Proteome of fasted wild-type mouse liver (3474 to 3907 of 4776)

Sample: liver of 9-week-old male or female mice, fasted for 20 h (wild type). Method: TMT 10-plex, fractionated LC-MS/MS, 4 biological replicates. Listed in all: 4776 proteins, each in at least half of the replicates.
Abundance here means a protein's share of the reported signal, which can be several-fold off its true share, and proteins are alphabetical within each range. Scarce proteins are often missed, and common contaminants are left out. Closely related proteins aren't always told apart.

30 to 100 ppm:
gene	protein_id	description
Aasdhppt	Q9CQF6	L-aminoadipate-semialdehyde dehydrogenase-phosphopantetheinyl transferase
Abcb6	Q9DC29	ATP-binding cassette sub-family B member 6
Abcd1	P48410	ATP-binding cassette sub-family D member 1
Abhd15	Q5F2F2	Protein ABHD15
Abhd4	Q8VD66	(Lyso)-N-acylphosphatidylethanolamine lipase
Adck1	Q9D0L4	AarF domain-containing protein kinase 1
Adnp	Q9Z103	Activity-dependent neuroprotector homeobox protein
Adpgk	Q8VDL4	ADP-dependent glucokinase
Agt	P11859	Angiotensinogen
Alkbh5	Q3TSG4	RNA demethylase ALKBH5
Als2	Q920R0	Alsin
Ankzf1	Q80UU1	tRNA endonuclease ANKZF1
Aplp2	Q06335	Amyloid beta precursor like protein 2
Arhgap21	Q6DFV3	Rho GTPase-activating protein 21
Arhgdib	Q61599	Rho GDP-dissociation inhibitor 2
Atp2b4	Q6Q477	Plasma membrane calcium-transporting ATPase 4
B1ARW8	B1ARW8	Uncharacterized protein C1orf122 homolog
Bax	Q07813	Apoptosis regulator BAX
Bcam	Q9R069	Basal cell adhesion molecule
Bcar1	Q61140	Breast cancer anti-estrogen resistance protein 1
Bloc1s1	O55102	Biogenesis of lysosome-related organelles complex 1 subunit 1
Bms1	Q6PGF5	BMS1 homolog, ribosome assembly protein (Yeast)
Bop1	P97452	Ribosome biogenesis protein BOP1
Brd3	Q8K2F0	Bromodomain-containing protein 3
C1rl	Q3UZ09	Complement C1r subcomponent-like protein
C4bpa	P08607	C4b-binding protein
Cbfb	Q08024	Core-binding factor subunit beta
Ccdc50	Q810U5	Coiled-coil domain-containing protein 50
Cdipt	Q8VDP6	CDP-diacylglycerol--inositol 3-phosphatidyltransferase
Cdkn2c	Q60772	Cyclin-dependent kinase 4 inhibitor C
Cemip2	Q5FWI3	Cell surface hyaluronidase
Chchd5	Q9CQP3	Coiled-coil-helix-coiled-coil-helix domain-containing protein 5
Chm	Q9QXG2	Rab proteins geranylgeranyltransferase component A 1
Chmp7	Q8R1T1	Charged multivesicular body protein 7
Ciao1	Q99KN2	Probable cytosolic iron-sulfur protein assembly protein CIAO1
Ciao2b	Q9D187	Cytosolic iron-sulfur assembly component 2B
Clasp2	Q8BRT1	CLIP-associating protein 2
Clec2d	Q91V08	C-type lectin domain family 2 member D
Clec4g	Q8BNX1	C-type lectin domain family 4 member G
Cnot10	Q8BH15	CCR4-NOT transcription complex subunit 10
Cops7b	Q8BV13	COP9 signalosome complex subunit 7b
Cux1	P53564	Homeobox protein cut-like 1
Cyp17a1	P27786	Steroid 17-alpha-hydroxylase/17,20 lyase
Cyp2a22	B2RXZ2	Cytochrome P450
D3Ertd751e	Q8BGN2	UPF0462 protein C4orf33 homolog
Dab2	P98078	Disabled homolog 2
Dad1	P61804	Dolichyl-diphosphooligosaccharide--protein glycosyltransferase subunit DAD1
Dcaf7	P61963	DDB1- and CUL4-associated factor 7
Dhx30	Q99PU8	ATP-dependent RNA helicase DHX30
Dido1	Q8C9B9	Death-inducer obliterator 1
Dio1	Q61153	Type I iodothyronine deiodinase
Dip2c	E9PWR4	Disco-interacting protein 2 homolog C
Dnajc2	P54103	DnaJ homolog subfamily C member 2
Dop1b	Q3UHQ6	Protein DOP1B
Dpy30	Q99LT0	Protein dpy-30 homolog
Dym	Q8CHY3	Dymeclin
Ei24	Q61070	Etoposide-induced protein 2.4
Eif1ax	Q8BMJ3	Eukaryotic translation initiation factor 1A, X-chromosomal
Emd	O08579	Emerin
Eng	Q63961	Endoglin
Entpd1	P55772	Ectonucleoside triphosphate diphosphohydrolase 1
Ermp1	Q3UVK0	Endoplasmic reticulum metallopeptidase 1
Exosc4	Q921I9	Exosome complex component RRP41
F11	Q91Y47	Coagulation factor XI
Fabp7	P51880	Fatty acid-binding protein, brain
Fam104a	A2A6P4	Family with sequence similarity 104, member A
Fam120c	Q8C3F2	Constitutive coactivator of PPAR-gamma-like protein 2
Fam3c	Q91VU0	Protein FAM3C
Fbxo30	Q8BJL1	F-box only protein 30
Fgf1	P61148	Fibroblast growth factor 1
Fig4	Q91WF7	Polyphosphoinositide phosphatase
Fkbp11	Q9D1M7	Peptidyl-prolyl cis-trans isomerase FKBP11
Fmo4	Q8VHG0	Dimethylaniline monooxygenase [N-oxide-forming] 4
Fuom	Q8R2K1	Fucose mutarotase
Grwd1	Q810D6	Glutamate-rich WD repeat-containing protein 1
Gsk3b	Q9WV60	Glycogen synthase kinase-3 beta
Gtf2f1	Q3THK3	General transcription factor IIF subunit 1
Gyg1	Q9R062	Glycogenin-1
H2-Q4	Q8HWB2	Histocompatibility 2, Q region locus 4
H2-Q7	P14429	H-2 class I histocompatibility antigen, Q7 alpha chain
Hccs	P53702	Holocytochrome c-type synthase
Hgh1	Q8C3I8	Protein HGH1 homolog
Hip1	Q8VD75	Huntingtin-interacting protein 1
Hk3	Q3TRM8	Hexokinase-3
Hmox1	P14901	Heme oxygenase 1
Hnrnph3	D3Z3N4	Heterogeneous nuclear ribonucleoprotein H3
Hook1	Q8BIL5	Protein Hook homolog 1
Ifit3	Q64345	Interferon-induced protein with tetratricopeptide repeats 3
Ighg3	A0A1Y7VJN6	Immunoglobulin heavy constant gamma 3
Igkv19-93	A0A075B6D5	Immunoglobulin kappa chain variable 19-93
Igkv6-23	A0A140T8N5	Immunoglobulin kappa variable 6-23
Ikbkg	O88522	NF-kappa-B essential modulator
Ipo4	Q8VI75	Importin-4
Itgav	P43406	Integrin alpha-V
Itsn2	Q9Z0R6	Intersectin-2
Jmjd6	Q9ERI5	Bifunctional arginine demethylase and lysyl-hydroxylase JMJD6
Kank3	Q9Z1P7	KN motif and ankyrin repeat domain-containing protein 3
Kiaa1671	Q8BRV5	Uncharacterized protein KIAA1671
Kif2a	P28740	Kinesin-like protein KIF2A
Kpna6	O35345	Importin subunit alpha-7
Lamc1	P02468	Laminin subunit gamma-1
Lamtor1	Q9CQ22	Ragulator complex protein LAMTOR1
Lcn2	P11672	Neutrophil gelatinase-associated lipocalin
Lgalsl	Q8VED9	Galectin-related protein
Lin7a	Q8JZS0	Protein lin-7 homolog A
Lmf2	Q8C3X8	Lipase maturation factor 2
Lsm4	Q9QXA5	U6 snRNA-associated Sm-like protein LSm4
Ltf	P08071	Lactotransferrin
Maco1	Q7TQE6	Macoilin
Mapk1	P63085	Mitogen-activated protein kinase 1
Mars2	Q499X9	Methionine--tRNA ligase, mitochondrial
Mcur1	Q9CXD6	Mitochondrial calcium uniporter regulator 1
Mios	Q8VE19	GATOR2 complex protein MIOS
Mpdz	Q8VBX6	Multiple PDZ domain protein
Mrpl23	O35972	Large ribosomal subunit protein uL23m
Mrpl48	Q8JZS9	Large ribosomal subunit protein mL48
Mrps12	O35680	Small ribosomal subunit protein uS12m
Mrps17	Q9CQE3	Small ribosomal subunit protein uS17m
Mrps25	Q9D125	Small ribosomal subunit protein mS25
Mrto4	Q9D0I8	mRNA turnover protein 4 homolog
Msrb3	Q8BU85	Methionine-R-sulfoxide reductase B3, mitochondrial
Mtatp8	P03930	ATP synthase F(0) complex subunit 8
Mtm1	Q9Z2C5	Myotubularin
Mul1	Q8VCM5	Mitochondrial ubiquitin ligase activator of NFKB 1
Myorg	Q69ZQ1	Myogenesis-regulating glycosidase
Naa35	Q6PHQ8	N-alpha-acetyltransferase 35, NatC auxiliary subunit
Naaladl2	A0A0N4SUJ3	N-acetylated alpha-linked acidic dipeptidase-like 2
Nasp	Q99MD9	Nuclear autoantigenic sperm protein
Ndel1	Q9ERR1	Nuclear distribution protein nudE-like 1
Ndufaf3	Q9JKL4	NADH dehydrogenase [ubiquinone] 1 alpha subcomplex assembly factor 3
Ndufaf5	A2APY7	Arginine-hydroxylase NDUFAF5, mitochondrial
Nedd4l	Q8CFI0	E3 ubiquitin-protein ligase NEDD4-like
Nop2	Q922K7	28S rRNA (cytosine-C(5))-methyltransferase
Nos3	P70313	Nitric oxide synthase 3
Nrbp1	Q99J45	Nuclear receptor-binding protein
Nubpl	Q9CWD8	Iron-sulfur cluster transfer protein NUBPL
Nup133	Q8R0G9	Nuclear pore complex protein Nup133
Nup160	Q9Z0W3	Nuclear pore complex protein Nup160
Nup205	A0A0J9YUD5	Nucleoporin 205
Odr4	Q4PJX1	Protein odr-4 homolog
Oga	Q9EQQ9	Protein O-GlcNAcase
P01797	P01797	Ig heavy chain V-III region U61
Pabpn1	Q8CCS6	Polyadenylate-binding protein 2
Pak1ip1	Q9DCE5	p21-activated protein kinase-interacting protein 1
Pdcd11	Q6NS46	Protein RRP5 homolog
Pde2a	Q922S4	cGMP-dependent 3',5'-cyclic phosphodiesterase
Pdk4	O70571	[Pyruvate dehydrogenase (acetyl-transferring)] kinase isozyme 4, mitochondrial
Pea15	Q62048	Astrocytic phosphoprotein PEA-15
Pex13	Q9D0K1	Peroxisomal membrane protein PEX13
Pggt1b	Q8BUY9	Geranylgeranyl transferase type-1 subunit beta
Pik3c3	Q6PF93	Phosphatidylinositol 3-kinase catalytic subunit type 3
Pisd	Q8BSF4	Phosphatidylserine decarboxylase proenzyme, mitochondrial
Pja1	O55176	E3 ubiquitin-protein ligase Praja-1
Plcb3	P51432	1-phosphatidylinositol 4,5-bisphosphate phosphodiesterase beta-3
Pom121	Q8K3Z9	Nuclear envelope pore membrane protein POM 121
Pphln1	Q8K2H1	Periphilin-1
Ppih	Q9D868	Peptidyl-prolyl cis-trans isomerase H
Ppm1f	Q8CGA0	Protein phosphatase 1F
Ppp1r10	Q80W00	Serine/threonine-protein phosphatase 1 regulatory subunit 10
Ppp2r2d	Q925E7	Serine/threonine-protein phosphatase 2A 55 kDa regulatory subunit B delta isoform
Ppp4c	P97470	Serine/threonine-protein phosphatase 4 catalytic subunit
Prkaa1	Q5EG47	5'-AMP-activated protein kinase catalytic subunit alpha-1
Prkaca	P05132	cAMP-dependent protein kinase catalytic subunit alpha
Prkag1	O54950	5'-AMP-activated protein kinase subunit gamma-1
Prorsd1	Q9D820	Prolyl-tRNA synthetase associated domain-containing protein 1
Pros1	Q08761	Vitamin K-dependent protein S
Prp4k	Q61136	Serine/threonine-protein kinase PRP4 homolog
Prpf3	Q922U1	U4/U6 small nuclear ribonucleoprotein Prp3
Psme3ip1	Q91WE2	PSME3-interacting protein
Pten	O08586	Phosphatidylinositol 3,4,5-trisphosphate 3-phosphatase and dual-specificity protein phosphatase PTEN
Ptk2	P34152	Focal adhesion kinase 1
Ptma	P26350	Prothymosin alpha
Ptpa	P58389	Serine/threonine-protein phosphatase 2A activator
Pus7	Q91VU7	Pseudouridylate synthase 7 homolog
Pxmp2	P42925	Peroxisomal membrane protein 2
Q9CYI0	Q9CYI0	Protein Njmu-R1
Q9CYS6	Q9CYS6	Uncharacterized protein C2orf72 homolog
Qrsl1	Q9CZN8	Glutamyl-tRNA(Gln) amidotransferase subunit A, mitochondrial
Rab4b	Q91ZR1	Ras-related protein Rab-4B
Rabgap1l	A6H6A9	Rab GTPase-activating protein 1-like
Rabgef1	Q9JM13	Rab5 GDP/GTP exchange factor
Rasip1	Q3U0S6	Ras-interacting protein 1
Raver1	Q9CW46	Ribonucleoprotein PTB-binding 1
Rbm7	Q9CQT2	RNA-binding protein 7
Rbsn	Q80Y56	Rabenosyn-5
Rcc1	Q8VE37	Regulator of chromosome condensation
Rdh10	Q8VCH7	Retinol dehydrogenase 10
Relch	Q148V7	RAB11-binding protein RELCH
Rgl3	Q3UYI5	Ral guanine nucleotide dissociation stimulator-like 3
Rnf185	Q91YT2	E3 ubiquitin-protein ligase RNF185
Rpp25l	Q99JH1	Ribonuclease P protein subunit p25-like protein
Rptor	Q8K4Q0	Regulatory-associated protein of mTOR
Rsrc2	A2RTL5	Arginine/serine-rich coiled-coil protein 2
Rtn4	Q99P72	Reticulon-4
Scaf4	Q7TSH6	SR-related and CTD-associated factor 4
Scfd2	Q8BTY8	Sec1 family domain-containing protein 2
Sdhd	Q9CXV1	Succinate dehydrogenase [ubiquinone] cytochrome b small subunit, mitochondrial
Sec22a	Q8BH47	Vesicle-trafficking protein SEC22a
Serpinf2	Q61247	Alpha-2-antiplasmin
Sf3b5	Q923D4	Splicing factor 3B subunit 5
Sgpp1	Q9JI99	Sphingosine-1-phosphate phosphatase 1
Sh3bgrl2	Q8BG73	SH3 domain-binding glutamic acid-rich-like protein 2
Skap2	Q3UND0	Src kinase-associated phosphoprotein 2
Slc12a7	Q9WVL3	Solute carrier family 12 member 7
Slc25a16	Q8C0K5	Solute carrier family 25 member 16
Slc3a2	P10852	Amino acid transporter heavy chain SLC3A2
Slc4a1ap	E9PX68	Solute carrier family 4 (anion exchanger), member 1, adaptor protein
Smad2	Q62432	Mothers against decapentaplegic homolog 2
Smarcd2	Q99JR8	SWI/SNF-related matrix-associated actin-dependent regulator of chromatin subfamily D member 2
Sntb2	Q61235	Beta-2-syntrophin
Sod3	O09164	Extracellular superoxide dismutase [Cu-Zn]
Spcs3	Q6ZWQ7	Signal peptidase complex subunit 3
Spryd7	Q3TFQ1	SPRY domain-containing protein 7
Srp14	P16254	Signal recognition particle 14 kDa protein
St3gal5	O88829	Lactosylceramide alpha-2,3-sialyltransferase
Stk25	Q9Z2W1	Serine/threonine-protein kinase 25
Sumf1	Q8R0F3	Formylglycine-generating enzyme
Svil	Q8K4L3	Supervillin
Swap70	Q6A028	Switch-associated protein 70
Tacc1	Q6Y685	Transforming acidic coiled-coil-containing protein 1
Tango2	P54797	Transport and Golgi organization 2 homolog
Tap1	P21958	Antigen peptide transporter 1
Tatdn1	Q6P8M1	Deoxyribonuclease TATDN1
Tbc1d13	Q8R3D1	TBC1 domain family member 13
Tdrd3	Q91W18	Tudor domain-containing protein 3
Thoc3	Q8VE80	THO complex subunit 3
Timm10b	Q9WV96	Mitochondrial import inner membrane translocase subunit Tim10 B
Timm17b	Q9Z0V7	Mitochondrial import inner membrane translocase subunit Tim17-B
Timm29	Q8BGX2	Mitochondrial import inner membrane translocase subunit Tim29
Tmem14c	Q9CQN6	Transmembrane protein 14C
Trappc12	Q8K2L8	Trafficking protein particle complex subunit 12
Trmt1l	A2RSY6	tRNA (guanine(27)-N(2))-dimethyltransferase
Tsc22d2	E9Q7M2	TSC22 domain family protein 2
Tsr1	Q5SWD9	Pre-rRNA-processing protein TSR1 homolog
Ttyh2	Q3TH73	Protein tweety homolog 2
Tubg1	P83887	Tubulin gamma-1 chain
Tyk2	Q9R117	Non-receptor tyrosine-protein kinase TYK2
Uba52	P62984	Ubiquitin-ribosomal protein eL40 fusion protein
Ubac1	Q8VDI7	Ubiquitin-associated domain-containing protein 1
Ube2j1	Q9JJZ4	Ubiquitin-conjugating enzyme E2 J1
Ufm1	P61961	Ubiquitin-fold modifier 1
Usp39	Q3TIX9	Ubiquitin carboxyl-terminal hydrolase 39
Usp40	Q8BWR4	Ubiquitin carboxyl-terminal hydrolase 40
Usp6nl	Q80XC3	USP6 N-terminal-like protein
Utp18	Q5SSI6	U3 small nucleolar RNA-associated protein 18 homolog
Vac14	Q80WQ2	Protein VAC14 homolog
Vav2	Q60992	Guanine nucleotide exchange factor VAV2
Vps37a	Q8CHS8	Vacuolar protein sorting-associated protein 37A
Vrk3	Q8K3G5	Serine/threonine-protein kinase VRK3
Washc5	Q8C2E7	WASH complex subunit 5
Wdfy1	E9Q4P1	WD repeat and FYVE domain-containing protein 1
Wdr26	Q8C6G8	WD repeat-containing protein 26
Wdr5	P61965	WD repeat-containing protein 5
Wwp1	Q8BZZ3	NEDD4-like E3 ubiquitin-protein ligase WWP1
Zhx3	Q8C0Q2	Zinc fingers and homeoboxes protein 3
Zzef1	Q5SSH7	Zinc finger ZZ-type and EF-hand domain-containing protein 1

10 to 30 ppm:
gene_name	protein_id	protein_name
Abcd2	Q61285	ATP-binding cassette sub-family D member 2
Acsm2	Q8K0L3	Acyl-coenzyme A synthetase ACSM2, mitochondrial
Adap2	Q8R2V5	Arf-GAP with dual PH domain-containing protein 2
Ahcyl2	Q68FL4	Putative adenosylhomocysteinase 3
Akap8l	Q9R0L7	A-kinase anchor protein 8-like
Aldoart1	A6ZI46	Fructose-bisphosphate aldolase
Ang	P21570	Angiogenin
Ap3s2	Q8BSZ2	AP-3 complex subunit sigma-2
Arih2	Q9Z1K6	E3 ubiquitin-protein ligase ARIH2
Armt1	A6H630	Damage-control phosphatase ARMT1
Ascc1	Q9D8Z1	Activating signal cointegrator 1 complex subunit 1
Aspa	Q8R3P0	Aspartoacylase
Atg2a	Q6P4T0	Autophagy-related protein 2 homolog A
Atpaf2	Q91YY4	ATP synthase mitochondrial F1 complex assembly factor 2
Atpsckmt	Q9D1Z3	ATP synthase subunit C lysine N-methyltransferase
Bcar3	Q9QZK2	Breast cancer anti-estrogen resistance protein 3 homolog
Bloc1s2	Q9CWG9	Biogenesis of lysosome-related organelles complex 1 subunit 2
Btaf1	E9QAE3	B-TFIID TATA-box-binding protein-associated factor 1
Calcoco1	Q8CGU1	Calcium-binding and coiled-coil domain-containing protein 1
Calu	O35887	Calumenin
Cbx5	Q61686	Chromobox protein homolog 5
Cd44	P15379	CD44 antigen
Cept1	Q8BGS7	Choline/ethanolaminephosphotransferase 1
Cfp	P11680	Properdin
Cisd2	Q9CQB5	CDGSH iron-sulfur domain-containing protein 2
Clns1a	Q61189	Methylosome subunit pICln
Col12a1	Q60847	Collagen alpha-1(XII) chain
Commd6	Q3V4B5	COMM domain-containing protein 6
Cox20	Q9D7J4	Cytochrome c oxidase assembly protein COX20, mitochondrial
Cpn1	Q9JJN5	Carboxypeptidase N catalytic chain
Crnkl1	P63154	Crooked neck-like protein 1
Crybg1	A0A0G2JG52	Crystallin beta-gamma domain-containing 1
Ctdp1	Q7TSG2	RNA polymerase II subunit A C-terminal domain phosphatase
Cygb	Q9CX80	Cytoglobin
D8Ertd738e	Q8R1F0	Leydig cell tumor 10 kDa protein homolog
Ddx27	Q921N6	Probable ATP-dependent RNA helicase DDX27
Dennd5b	A2RSQ0	DENN domain-containing protein 5B
Dlgap4	B1AZP2	Disks large-associated protein 4
Dmxl2	Q8BPN8	DmX-like protein 2
Dnajc1	Q61712	DnaJ homolog subfamily C member 1
Elovl2	Q9JLJ4	Very long chain fatty acid elongase 2
Elp3	Q9CZX0	Elongator complex protein 3
Ergic3	Q9CQE7	Endoplasmic reticulum-Golgi intermediate compartment protein 3
Erlin1	Q91X78	Erlin-1
Ero1b	Q8R2E9	ERO1-like protein beta
Exoc6	Q8R313	Exocyst complex component 6
Exosc5	Q9CRA8	Exosome complex component RRP46
Exosc7	Q9D0M0	Exosome complex exonuclease RRP42
Fam107b	Q3TGF2	Protein FAM107B
Fbxo22	Q78JE5	F-box only protein 22
Git1	Q68FF6	ARF GTPase-activating protein GIT1
Gtf3c4	Q8BMQ2	General transcription factor 3C polypeptide 4
Habp2	Q8K0D2	Factor VII-activating protease
Hbb-b2	P02089	Hemoglobin subunit beta-2
Heatr1	G3X9B1	HEAT repeat-containing protein 1
Heatr5b	Q8C547	HEAT repeat-containing protein 5B
Hexim1	Q8R409	Protein HEXIM1
Hfe	P70387	Hereditary hemochromatosis protein homolog
Hspa2	P17156	Heat shock-related 70 kDa protein 2
Htt	P42859	Huntingtin
Hycc1	Q6P9N1	Hyccin
Ighv1-72	P06328	Ig heavy chain V region 1-72
Il6st	Q00560	Interleukin-6 receptor subunit beta
Ints6	Q6PCM2	Integrator complex subunit 6
Irf2bp2	E9Q1P8	Interferon regulatory factor 2-binding protein 2
Itga2b	Q9QUM0	Integrin alpha-IIb
Katna1	Q9WV86	Katanin p60 ATPase-containing subunit A1
Kdm1a	Q6ZQ88	Lysine-specific histone demethylase 1A
Kif21b	Q9QXL1	Kinesin-like protein KIF21B
Klhdc4	Q921I2	Kelch domain-containing protein 4
Kti12	Q9D1R2	Protein KTI12 homolog
Ldhb	P16125	L-lactate dehydrogenase B chain
Lpin1	Q91ZP3	Phosphatidate phosphatase LPIN1
Lsm1	Q8VC85	U6 snRNA-associated Sm-like protein LSm1
Lsm12	Q9D0R8	Protein LSM12
Lsm3	P62311	U6 snRNA-associated Sm-like protein LSm3
Luc7l	Q9CYI4	Putative RNA-binding protein Luc7-like 1
Macroh2a2	Q8CCK0	Core histone macro-H2A.2
Mepce	Q8K3A9	7SK snRNA methylphosphate capping enzyme
Mms19	Q9D071	MMS19 nucleotide excision repair protein homolog
Mob1b	Q8BPB0	MOB kinase activator 1B
Mrpl10	Q3TBW2	Large ribosomal subunit protein uL10m
Mrpl20	Q9CQL4	Large ribosomal subunit protein bL20m
Mrps14	Q9CR88	Small ribosomal subunit protein uS14m
Mrps24	Q9CQV5	Small ribosomal subunit protein uS3m
Mrps6	P58064	Small ribosomal subunit protein bS6m
Msi2	Q920Q6	RNA-binding protein Musashi homolog 2
Mthfd1l	Q3V3R1	Monofunctional C1-tetrahydrofolate synthase, mitochondrial
Ndrg1	Q62433	Protein NDRG1
Ndst1	Q3UHN9	Bifunctional heparan sulfate N-deacetylase/N-sulfotransferase 1
Ndufaf6	A2AIL4	NADH dehydrogenase (ubiquinone) complex I, assembly factor 6
Neu1	O35657	Sialidase-1
Nhlrc3	Q8CCH2	NHL repeat-containing protein 3
Nisch	Q80TM9	Nischarin
Nmd3	Q99L48	60S ribosomal export protein NMD3
Noc2l	Q9WV70	Nucleolar complex protein 2 homolog
Nras	P08556	GTPase NRas
Nt5c2	Q3V1L4	Cytosolic purine 5'-nucleotidase
Nup35	Q8R4R6	Nucleoporin NUP35
Nup43	P59235	Nucleoporin Nup43
Nup58	Q8R332	Nucleoporin p58/p45
Osbpl2	Q8BX94	Oxysterol-binding protein-related protein 2
Otud6b	Q8K2H2	Deubiquitinase OTUD6B
Oxr1	Q4KMM3	Oxidation resistance protein 1
Pafah1b2	Q61206	Platelet-activating factor acetylhydrolase IB subunit alpha2
Pcmtd1	P59913	Protein-L-isoaspartate O-methyltransferase domain-containing protein 1
Pdcd2	P46718	Programmed cell death protein 2
Pip4k2c	Q91XU3	Phosphatidylinositol 5-phosphate 4-kinase type-2 gamma
Pip4p1	Q3TWL2	Type 1 phosphatidylinositol 4,5-bisphosphate 4-phosphatase
Plekhf2	Q91WB4	Pleckstrin homology domain-containing family F member 2
Pnp2	Q9D8C9	Purine nucleoside phosphorylase
Pnpla6	Q3TRM4	Patatin-like phospholipase domain-containing protein 6
Polr2i	P60898	DNA-directed RNA polymerase II subunit RPB9
Ppie	Q9QZH3	Peptidyl-prolyl cis-trans isomerase E
Ppp4r1	Q8K2V1	Serine/threonine-protein phosphatase 4 regulatory subunit 1
Prkacb	P68181	cAMP-dependent protein kinase catalytic subunit beta
Psmf1	Q8BHL8	Proteasome inhibitor PI31 subunit
Q9D937	Q9D937	Uncharacterized protein C11orf98 homolog
Rab30	Q923S9	Ras-related protein Rab-30
Raf1	Q99N57	RAF proto-oncogene serine/threonine-protein kinase
Ramac	Q9CQY2	RNA guanine-N7 methyltransferase activating subunit
Rasa1	E9PYG6	RAS p21 protein activator 1
Rbm27	Q5SFM8	RNA-binding protein 27
Rmnd5a	Q80YQ8	E3 ubiquitin-protein ligase RMND5A
Rnf10	Q3UIW5	E3 ubiquitin-protein ligase RNF10
Rnf113a2	Q14B01	Ring finger protein 113A2
Rnf123	Q5XPI3	E3 ubiquitin-protein ligase RNF123
Rp2	Q9EPK2	Protein XRP2
Rpa2	Q62193	Replication protein A 32 kDa subunit
Saa1	P05366	Serum amyloid A-1 protein
Serpina1e	Q00898	Alpha-1-antitrypsin 1-5
Sf3b6	P59708	Splicing factor 3B subunit 6
Siglec1	Q62230	Sialoadhesin
Sin3a	Q60520	Paired amphipathic helix protein Sin3a
Skt	A2AQ25	Sickle tail protein
Slc30a10	Q3UVU3	Calcium/manganese antiporter SLC30A10
Slc4a4	O88343	Electrogenic sodium bicarbonate cotransporter 1
Snx17	Q8BVL3	Sorting nexin-17
Stam2	O88811	Signal transducing adapter molecule 2
Steep1	Q8VDP2	STING ER exit protein
Stim2	P83093	Stromal interaction molecule 2
Stk38l	Q7TSE6	Serine/threonine-protein kinase 38-like
Sumf2	Q8BPG6	Inactive C-alpha-formylglycine-generating enzyme 2
Sumo3	Q9Z172	Small ubiquitin-related modifier 3
Tacc2	Q9JJG0	Transforming acidic coiled-coil-containing protein 2
Tapt1	Q4VBD2	Transmembrane anterior posterior transformation protein 1
Tbc1d9b	Q5SVR0	TBC1 domain family member 9B
Tdrp	Q8C5P7	Testis development-related protein
Tlcd2	Q8VC26	TLC domain-containing protein 2
Tm9sf2	P58021	Transmembrane 9 superfamily member 2
Tmem177	Q8BPE4	Transmembrane protein 177
Tmem43	Q9DBS1	Transmembrane protein 43
Tomm20	Q9DCC8	Mitochondrial import receptor subunit TOM20 homolog
Tpd52l1	O54818	Tumor protein D53
Tpm2	P58774	Tropomyosin beta chain
Trappc5	Q9CQA1	Trafficking protein particle complex subunit 5
Triap1	Q9D8Z2	TP53-regulated inhibitor of apoptosis 1
Trim21	Q62191	E3 ubiquitin-protein ligase TRIM21
Tsc1	Q9EP53	Hamartin
Ube2r2	Q6ZWZ2	Ubiquitin-conjugating enzyme E2 R2
Ubl4a	P21126	Ubiquitin-like protein 4A
Uckl1	Q91YL3	Uridine-cytidine kinase-like 1
Upf3b	Q3ULL6	UPF3 regulator of nonsense transcripts homolog B (yeast)
Usp19	Q3UJD6	Ubiquitin carboxyl-terminal hydrolase 19
Vps26c	O35075	Vacuolar protein sorting-associated protein 26C
Vps28	Q9D1C8	Vacuolar protein sorting-associated protein 28 homolog
Vti1a	O89116	Vesicle transport through interaction with t-SNAREs homolog 1A
Wapl	Q65Z40	Wings apart-like protein homolog
Wdr59	Q8C0M0	GATOR2 complex protein WDR59
Wtap	Q9ER69	Pre-mRNA-splicing regulator WTAP
Xab2	Q9DCD2	Pre-mRNA-splicing factor SYF1
Xpo5	Q924C1	Exportin-5
Yipf6	Q8BR70	Protein YIPF6
Ylpm1	Q9R0I7	YLP motif-containing protein 1
Zc3h11a	Q6NZF1	Zinc finger CCCH domain-containing protein 11A
Zcchc8	Q9CYA6	Zinc finger CCHC domain-containing protein 8
Zhx2	Q8C0C0	Zinc fingers and homeoboxes protein 2
Zpr1	Q62384	Zinc finger protein ZPR1